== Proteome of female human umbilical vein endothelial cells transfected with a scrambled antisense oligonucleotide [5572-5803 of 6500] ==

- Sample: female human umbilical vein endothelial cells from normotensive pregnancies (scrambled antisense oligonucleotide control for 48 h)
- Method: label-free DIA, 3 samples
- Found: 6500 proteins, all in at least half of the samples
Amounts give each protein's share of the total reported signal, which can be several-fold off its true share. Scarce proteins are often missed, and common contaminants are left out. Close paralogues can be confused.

Palmitoyltransferase ZDHHC20 (ZDHHC20): 6.6 ppm; rRNA-processing protein UTP23 homolog (UTP23): 6.6 ppm; Serine incorporator 3 (SERINC3): 6.6 ppm; Serine/threonine-protein kinase Nek3 (NEK3): 6.6 ppm; Diacylglycerol kinase theta (DGKQ): 6.6 ppm; Probable ATP-dependent RNA helicase DHX35 (DHX35): 6.6 ppm; 1-acyl-sn-glycerol-3-phosphate acyltransferase delta (AGPAT4): 6.6 ppm; MHC class I polypeptide-related sequence A (MICA): 6.6 ppm, found in 2 of 3; Glucose-induced degradation protein 4 homolog (GID4): 6.6 ppm; Transcription factor RelB (RELB): 6.6 ppm; Cobalamin trafficking protein CblD (MMADHC): 6.6 ppm; Bifunctional heparan sulfate N-deacetylase/N-sulfotransferase 1 (NDST1): 6.6 ppm; Actin-binding protein WASF1 (WASF1): 6.6 ppm; Mitotic deacetylase-associated SANT domain protein (MIDEAS): 6.6 ppm; Ergosterol biosynthetic protein 28 homolog (ERG28): 6.5 ppm; ADP-ribosylation factor-like protein 5B (ARL5B): 6.5 ppm; Protein kinase C and casein kinase substrate in neurons protein 3 (PACSIN3): 6.5 ppm; Mitochondrial enolase superfamily member 1 (ENOSF1): 6.5 ppm; FUN14 domain-containing protein 2 (FUNDC2): 6.5 ppm; Trafficking protein particle complex subunit 6B (TRAPPC6B): 6.5 ppm; UPF0461 protein C5orf24 (C5orf24): 6.5 ppm; Zinc finger protein 618 (ZNF618): 6.5 ppm.
Dual specificity protein phosphatase 22 (DUSP22): 6.5 ppm; Glucocorticoid modulatory element-binding protein 1 (GMEB1): 6.5 ppm, found in 2 of 3; A-kinase anchor protein 10, mitochondrial (AKAP10): 6.5 ppm; Latent-transforming growth factor beta-binding protein 1 (LTBP1): 6.5 ppm; Zinc finger protein 22 (ZNF22): 6.5 ppm; Peroxisomal membrane protein PMP34 (SLC25A17): 6.5 ppm; Zinc finger protein with KRAB and SCAN domains 1 (ZKSCAN1): 6.5 ppm; WD repeat and coiled-coil-containing protein (WDCP): 6.5 ppm; Calcium-dependent secretion activator 2 (CADPS2): 6.5 ppm; Leucine-rich repeat transmembrane protein FLRT2 (FLRT2): 6.5 ppm, found in 2 of 3; Protein SPT2 homolog (SPTY2D1): 6.5 ppm; Ras-related protein Rap-2a (RAP2A): 6.4 ppm, found in 2 of 3; Ubiquitin-associated domain-containing protein 1 (UBAC1): 6.4 ppm; Metastasis-associated protein MTA3 (MTA3): 6.4 ppm; Dual specificity tyrosine-phosphorylation-regulated kinase 1A (DYRK1A): 6.4 ppm; TATA-box-binding protein (TBP): 6.4 ppm; Intraflagellar transport protein 57 homolog (IFT57): 6.4 ppm, found in 2 of 3; Mediator of RNA polymerase II transcription subunit 8 (MED8): 6.4 ppm; Secreted phosphoprotein 24 (SPP2): 6.4 ppm, found in 2 of 3; Y+L amino acid transporter 2 (SLC7A6): 6.4 ppm; 2-iminobutanoate/2-iminopropanoate deaminase (RIDA): 6.4 ppm; Serine racemase (SRR): 6.4 ppm.
WD repeat-containing protein 20 (WDR20): 6.4 ppm; Histone acetyltransferase KAT7 (KAT7): 6.3 ppm; NFATC2-interacting protein (NFATC2IP): 6.3 ppm; Zinc finger protein 668 (ZNF668): 6.3 ppm, found in 2 of 3; CREB-regulated transcription coactivator 2 (CRTC2): 6.3 ppm; Polyprenol dehydrogenase (DHRSX): 6.3 ppm; Calmodulin-regulated spectrin-associated protein 1 (CAMSAP1): 6.3 ppm; Palmitoyltransferase ZDHHC21 (ZDHHC21): 6.3 ppm; MOB kinase activator 2 (MOB2): 6.3 ppm; TLE family member 5 (TLE5): 6.3 ppm; BSD domain-containing protein 1 (BSDC1): 6.2 ppm; Myc-associated zinc finger protein (MAZ): 6.2 ppm; Phosphatidylinositol 3,4,5-trisphosphate 3-phosphatase and dual-specificity protein phosphatase PTEN (PTEN): 6.2 ppm; Tumor necrosis factor receptor superfamily member 10A (TNFRSF10A): 6.2 ppm, found in 2 of 3; Exonuclease 3'-5' domain-containing protein 2 (EXD2): 6.2 ppm; Protein spire homolog 1 (SPIRE1): 6.2 ppm; BET1-like protein (BET1L): 6.2 ppm; Inositol hexakisphosphate kinase 1 (IP6K1): 6.2 ppm; Spermatogenesis-associated protein 20 (SPATA20): 6.2 ppm; Cysteine-rich and transmembrane domain-containing protein 1 (CYSTM1): 6.2 ppm; E3 ubiquitin-protein ligase TRIM38 (TRIM38): 6.2 ppm; Peroxisomal leader peptide-processing protease (TYSND1): 6.2 ppm.
WD repeat-containing protein 54 (WDR54): 6.2 ppm; Mesoderm induction early response protein 1 (MIER1): 6.1 ppm; EH domain-binding protein 1-like protein 1 (EHBP1L1): 6.1 ppm; PTB domain-containing engulfment adapter protein 1 (GULP1): 6.1 ppm; Nucleolus and neural progenitor protein (NEPRO): 6.1 ppm; Leucine-rich repeat and calponin homology domain-containing protein 4 (LRCH4): 6.1 ppm; NmrA-like family domain-containing protein 1 (NMRAL1): 6.1 ppm; PAN2-PAN3 deadenylation complex subunit PAN3 (PAN3): 6.1 ppm; Spatacsin (SPG11): 6.1 ppm; E3 ubiquitin-protein ligase RNF5 (RNF5): 6.1 ppm, found in 2 of 3; Stearoyl-CoA desaturase 5 (SCD5): 6.1 ppm; Myomegalin (PDE4DIP): 6.1 ppm; Formin-binding protein 4 (FNBP4): 6.1 ppm; Solute carrier family 2, facilitated glucose transporter member 1 (SLC2A1): 6.1 ppm; Apolipoprotein L3 (APOL3): 6.1 ppm; tRNA pseudouridine(38/39) synthase (PUS3): 6.1 ppm; Beclin 1-associated autophagy-related key regulator (ATG14): 6.1 ppm; L-fucose kinase (FCSK): 6 ppm; Non-receptor tyrosine-protein kinase TYK2 (TYK2): 6 ppm; Band 4.1-like protein 5 (EPB41L5): 6 ppm; Zinc finger protein 24 (ZNF24): 6 ppm; DDB1- and CUL4-associated factor 16 (DCAF16): 6 ppm.
Twisted gastrulation protein homolog 1 (TWSG1): 6 ppm; Protein phosphatase PTC7 homolog (PPTC7): 6 ppm; Telomerase Cajal body protein 1 (WRAP53): 6 ppm, found in 2 of 3; Sodium-coupled neutral amino acid transporter 7 (SLC38A7): 6 ppm; E3 ubiquitin-protein ligase SH3RF1 (SH3RF1): 6 ppm; Aurora kinase B (AURKB): 6 ppm; Interleukin-1 receptor-associated kinase 1 (IRAK1): 6 ppm; Autophagy-related protein 16-1 (ATG16L1): 6 ppm; Tyrosyl-DNA phosphodiesterase 2 (TDP2): 6 ppm; Protein C-ets-1 (ETS1): 6 ppm; Katanin p60 ATPase-containing subunit A-like 1 (KATNAL1): 6 ppm, found in 2 of 3; Guanine nucleotide exchange factor subunit RIC1 (RIC1): 6 ppm; Uncharacterized protein C1orf50 (C1orf50): 6 ppm; F-box only protein 6 (FBXO6): 5.9 ppm, found in 2 of 3; Proline-rich protein 14 (PRR14): 5.9 ppm, found in 2 of 3; FLYWCH family member 2 (FLYWCH2): 5.9 ppm; Active regulator of SIRT1 (RPS19BP1): 5.9 ppm; Ubiquitin carboxyl-terminal hydrolase 36 (USP36): 5.9 ppm; N-alpha-acetyltransferase 16, NatA auxiliary subunit (NAA16): 5.9 ppm; Cdc42 effector protein 3 (CDC42EP3): 5.9 ppm; Tyrosine-protein kinase Fes/Fps (FES): 5.9 ppm; Syntaxin-8 (STX8): 5.9 ppm.
Gamma-tubulin complex component 6 (TUBGCP6): 5.9 ppm; Zinc finger CCHC-type and RNA-binding motif-containing protein 1 (ZCRB1): 5.9 ppm; 5-cytosine rRNA methyltransferase NSUN4 (NSUN4): 5.9 ppm; Zinc finger MIZ domain-containing protein 2 (ZMIZ2): 5.9 ppm; Acyl-coenzyme A thioesterase THEM4 (THEM4): 5.9 ppm; Protein Churchill (CHURC1): 5.9 ppm; G patch domain-containing protein 8 (GPATCH8): 5.9 ppm; Phagosome assembly factor 1 (PHAF1): 5.9 ppm, found in 2 of 3; Mediator of RNA polymerase II transcription subunit 1 (MED1): 5.9 ppm; Pleckstrin homology domain-containing family G member 1 (PLEKHG1): 5.8 ppm; F-box only protein 4 (FBXO4): 5.8 ppm, found in 2 of 3; Nuclease EXOG, mitochondrial (EXOG): 5.8 ppm; Hepatocyte growth factor activator serine protease (HGFAC): 5.8 ppm, found in 2 of 3; Telomerase protein component 1 (TEP1): 5.8 ppm; Ras association domain-containing protein 3 (RASSF3): 5.8 ppm; Receptor expression-enhancing protein 3 (REEP3): 5.8 ppm; BLOC-2 complex member HPS3 (HPS3): 5.8 ppm; Scavenger receptor class A member 3 (SCARA3): 5.7 ppm; Protein FRA10AC1 (FRA10AC1): 5.7 ppm; BRCA1-A complex subunit RAP80 (UIMC1): 5.7 ppm; GAS2-like protein 1 (GAS2L1): 5.7 ppm, found in 2 of 3; PRKCA-binding protein (PICK1): 5.7 ppm.
NADPH-dependent diflavin oxidoreductase 1 (NDOR1): 5.7 ppm; E3 ubiquitin-protein ligase TRIM4 (TRIM4): 5.7 ppm; E3 ISG15--protein ligase HERC5 (HERC5): 5.7 ppm, found in 2 of 3; Roquin-1 (RC3H1): 5.7 ppm; RNA-binding motif protein, X-linked 2 (RBMX2): 5.7 ppm; Cytosolic carboxypeptidase 1 (AGTPBP1): 5.7 ppm; Actin-related protein 8 (ACTR8): 5.6 ppm; Tyrosine-protein kinase Lyn (LYN): 5.6 ppm; tRNA wybutosine-synthesizing protein 5 (TYW5): 5.6 ppm; Rap guanine nucleotide exchange factor 6 (RAPGEF6): 5.6 ppm; ATP synthase subunit s, mitochondrial (DMAC2L): 5.6 ppm; Translocon-associated protein subunit gamma (SSR3): 5.6 ppm; Semaphorin-4B (SEMA4B): 5.6 ppm; Protein ILRUN (ILRUN): 5.6 ppm; Leucine-rich repeat-containing protein 41 (LRRC41): 5.6 ppm; E3 ubiquitin-protein ligase PPP1R11 (PPP1R11): 5.6 ppm; Dihydropyrimidinase-related protein 4 (DPYSL4): 5.6 ppm; E3 ubiquitin-protein ligase AMFR (AMFR): 5.6 ppm; CDKN2A-interacting protein (CDKN2AIP): 5.6 ppm; PAN2-PAN3 deadenylation complex catalytic subunit PAN2 (PAN2): 5.6 ppm; Protein O-mannose kinase (POMK): 5.5 ppm; Formin-binding protein 1 (FNBP1): 5.5 ppm.
Synaptic vesicle membrane protein VAT-1 homolog-like (VAT1L): 5.5 ppm, found in 2 of 3; Serine/threonine-protein kinase PLK1 (PLK1): 5.5 ppm; Myelin protein zero-like protein 2 (MPZL2): 5.5 ppm; Protein VCF1 (VCF1): 5.5 ppm, found in 2 of 3; LETM1 domain-containing protein 1 (LETMD1): 5.5 ppm, found in 2 of 3; Serologically defined colon cancer antigen 8 (SDCCAG8): 5.5 ppm, found in 2 of 3; Large ribosomal subunit protein mL52 (MRPL52): 5.5 ppm; Tectonin beta-propeller repeat-containing protein 2 (TECPR2): 5.5 ppm; Mediator of RNA polymerase II transcription subunit 28 (MED28): 5.5 ppm; Coilin (COIL): 5.5 ppm; KN motif and ankyrin repeat domain-containing protein 3 (KANK3): 5.5 ppm; Sodium-dependent multivitamin transporter (SLC5A6): 5.5 ppm; ADP-ribosylation factor-binding protein GGA3 (GGA3): 5.5 ppm; Nesprin-3 (SYNE3): 5.5 ppm; Splicing factor C9orf78 (C9orf78): 5.5 ppm; YEATS domain-containing protein 2 (YEATS2): 5.5 ppm; Keratin, type II cytoskeletal 7 (KRT7): 5.5 ppm, found in 2 of 3; E3 ubiquitin-protein ligase UBR3 (UBR3): 5.5 ppm; Pseudouridylate synthase RPUSD4, mitochondrial (RPUSD4): 5.5 ppm; PR domain zinc finger protein 10 (PRDM10): 5.5 ppm; PHD and RING finger domain-containing protein 1 (PHRF1): 5.4 ppm, found in 2 of 3; HEAT repeat-containing protein 6 (HEATR6): 5.4 ppm.
mRNA decay activator protein ZFP36L2 (ZFP36L2): 5.4 ppm; Neutral amino acid transporter 9 (SLC38A9): 5.4 ppm; Aurora kinase A (AURKA): 5.4 ppm; Tetratricopeptide repeat protein 19, mitochondrial (TTC19): 5.4 ppm; Lysosomal-associated transmembrane protein 4A (LAPTM4A): 5.4 ppm, found in 2 of 3; Heme A synthase COX15 (COX15): 5.4 ppm; Coiled-coil-helix-coiled-coil-helix domain-containing protein 5 (CHCHD5): 5.4 ppm; TNFAIP3-interacting protein 1 (TNIP1): 5.4 ppm; Etoposide-induced protein 2.4 homolog (EI24): 5.4 ppm; Thrombospondin type-1 domain-containing protein 4 (THSD4): 5.4 ppm; Divergent protein kinase domain 1B (DIPK1B): 5.4 ppm; Lysine-specific histone demethylase 2 (KDM1B): 5.4 ppm; S1 RNA-binding domain-containing protein 1 (SRBD1): 5.4 ppm; RAC-beta serine/threonine-protein kinase (AKT2): 5.4 ppm; RAB6A-GEF complex partner protein 2 (RGP1): 5.3 ppm, found in 2 of 3; Matrix-remodeling-associated protein 7 (MXRA7): 5.3 ppm; A disintegrin and metalloproteinase with thrombospondin motifs 1 (ADAMTS1): 5.3 ppm, found in 2 of 3; Golgin subfamily A member 5 (GOLGA5): 5.3 ppm; Succinate dehydrogenase assembly factor 2, mitochondrial (SDHAF2): 5.3 ppm; Transmembrane protein 131 (TMEM131): 5.3 ppm; Presenilin-1 (PSEN1): 5.3 ppm; Biotinidase (BTD): 5.3 ppm.
KICSTOR complex protein ITFG2 (ITFG2): 5.3 ppm; Disheveled-associated activator of morphogenesis 1 (DAAM1): 5.3 ppm; Anaphase-promoting complex subunit 10 (ANAPC10): 5.3 ppm, found in 2 of 3; F-box only protein 38 (FBXO38): 5.3 ppm; Beta-1,4-galactosyltransferase 5 (B4GALT5): 5.2 ppm; Endoribonuclease Dicer (DICER1): 5.2 ppm; DNA repair protein RAD51 homolog 3 (RAD51C): 5.2 ppm; Serine protease HTRA3 (HTRA3): 5.2 ppm; Acyl-CoA (8-3)-desaturase (FADS1): 5.2 ppm; E3 SUMO-protein ligase NSE2 (NSMCE2): 5.2 ppm; Mechanosensitive cation channel TMEM63B (TMEM63B): 5.2 ppm; Phospholipase DDHD1 (DDHD1): 5.2 ppm; Cyclin-dependent kinase 16 (CDK16): 5.2 ppm; Vacuolar fusion protein MON1 homolog A (MON1A): 5.2 ppm; Zinc finger protein 592 (ZNF592): 5.2 ppm, found in 2 of 3; Cell cycle progression protein 1 (CCPG1): 5.2 ppm; Filamin A-interacting protein 1-like (FILIP1L): 5.2 ppm; Splicing regulator SDE2 (SDE2): 5.2 ppm, found in 2 of 3; SH2 domain-containing adapter protein E (SHE): 5.2 ppm; EH domain-containing protein 3 (EHD3): 5.2 ppm; Cysteine and glycine-rich protein 2 (CSRP2): 5.2 ppm; Phosphatidylinositol 4,5-bisphosphate 3-kinase catalytic subunit beta isoform (PIK3CB): 5.2 ppm.
Dehydrodolichyl diphosphate synthase complex subunit NUS1 (NUS1): 5.2 ppm, found in 2 of 3; EEF1A lysine methyltransferase 2 (EEF1AKMT2): 5.2 ppm; Ribitol 5-phosphate transferase FKRP (FKRP): 5.1 ppm; Phosphatidylcholine transfer protein (PCTP): 5.1 ppm; Retinoic acid receptor RXR-beta (RXRB): 5.1 ppm; Mismatch repair endonuclease PMS2 (PMS2): 5.1 ppm; PH-interacting protein (PHIP): 5.1 ppm; Histone deacetylase complex subunit SAP130 (SAP130): 5.1 ppm; WD repeat domain phosphoinositide-interacting protein 3 (WDR45B): 5.1 ppm; RNA-binding protein MEX3D (MEX3D): 5.1 ppm; Dol-P-Man:Man(7)GlcNAc(2)-PP-Dol alpha-1,6-mannosyltransferase (ALG12): 5.1 ppm; Brefeldin A-inhibited guanine nucleotide-exchange protein 3 (ARFGEF3): 5.1 ppm.